Title: Rattus norvegicus Chid1 – Chitinase domain-containing protein 1 [A0JPQ9]

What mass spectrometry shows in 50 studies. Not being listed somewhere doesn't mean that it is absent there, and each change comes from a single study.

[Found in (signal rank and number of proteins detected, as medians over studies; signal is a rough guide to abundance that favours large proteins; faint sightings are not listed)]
R28 cells [rank 670 of 4200 (1 study)]
neurointermediate lobe of pituitary [rank 2000 of 7400 (2 studies, 1700 to 2200)]
frontal cortex [rank 1900 of 5800 (2 studies, 1200 to 2500)]
lateral septum [rank 1600 of 3800 (1 study)]
astrocytes [rank 1700 of 3700 (1 study)]
glomerulus [rank 2300 of 6200 (1 study)]
spinal cord [rank 2300 of 6200 (3 studies, 1300 to 3400)]
cerebellar white matter [rank 2100 of 4900 (1 study)]
hippocampus [rank 2200 of 5200 (6 studies, 1900 to 3400)]
testis [rank 1700 of 3000 (4 studies, 1300 to 1700)]
cerebellum molecular layer [rank 2300 of 5100 (1 study)]
liver [rank 1900 of 3500 (8 studies, middle half 1600 to 2600)]
INS-1E cells [rank 3300 of 10000 (1 study)]
kidney tubules [rank 2600 of 5900 (1 study)]
cardiac fibroblasts [rank 1800 of 2800 (1 study)]
brain [rank 2100 of 3600 (4 studies, 1800 to 2200)]
cultured neuronal cells [rank 2700 of 6300 (1 study)]
nucleus accumbens [rank 2700 of 5900 (2 studies, 2300 to 3200)]
medial amygdala [rank 2400 of 4500 (1 study)]
cardiomyocytes [rank 2700 of 5500 (1 study)]
oligodendrocyte precursor cells [rank 2100 of 3400 (1 study)]
cortical neurons [rank 2500 of 4700 (1 study)]
bone marrow mesenchymal stromal cells [rank 3100 of 7300 (1 study)]
left ventricle [rank 2700 of 5400 (1 study)]
heart [rank 3100 of 6700 (1 study)]
INS-1 832/13 cells [rank 2200 of 3200 (1 study)]
cerebral cortex [rank 2400 of 3900 (1 study)]
right ventricle [rank 2900 of 5300 (1 study)]
trigeminal ganglion [rank 2900 of 4800 (1 study)]
kidney [rank 3600 of 7300 (3 studies, 2500 to 4200)]
INS-1 cells [rank 3000 of 5000 (1 study)]
submandibular gland [rank 3000 of 4700 (1 study)]
left atrium [rank 3400 of 5600 (1 study)]
lung [rank 4100 of 7600 (2 studies, 3200 to 5000)]
right atrium [rank 3600 of 5700 (1 study)]
heart primordium [rank 4500 of 7200 (1 study)]
primitive heart tube [rank 4900 of 7100 (1 study)]

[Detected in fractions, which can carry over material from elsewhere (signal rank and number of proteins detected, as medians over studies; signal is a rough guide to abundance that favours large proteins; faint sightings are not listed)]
cultured neuronal cells, culture medium [rank 450 of 2900 (1 study)]
frontal cortex, synaptosomes [rank 1500 of 6700 (1 study)]
INS-1E cells, membranes [rank 2100 of 9300 (1 study)]
INS-1E cells, nucleus [rank 2700 of 9300 (1 study)]

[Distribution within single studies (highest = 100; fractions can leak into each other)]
testis 100, lung 33, kidney 27
fractions of INS-1E cells: membranes 100, nucleus 77, whole 57, cytoplasm 5

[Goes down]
angiotumoroid (tumor cells plus microvascular fragments) vs tumor cell spheroid [angiotumoroids of primary rat breast tumor cells co-cultured with adipose-derived microvascular fragments in low-attachment culture vs spheroids of primary rat breast tumor cells grown in low-attachment culture]: quantified only in Tumor spheroid (n=4)

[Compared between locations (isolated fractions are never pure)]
cytoplasm vs total lysate [Rattus norvegicus INS-1E cells]: 16x lower (n=3)
left atrium vs left ventricle [heart tissue of rats]: 1.6x lower (n=3)
testis vs kidney [Rattus norvegicus]: 3.8x higher (n=4)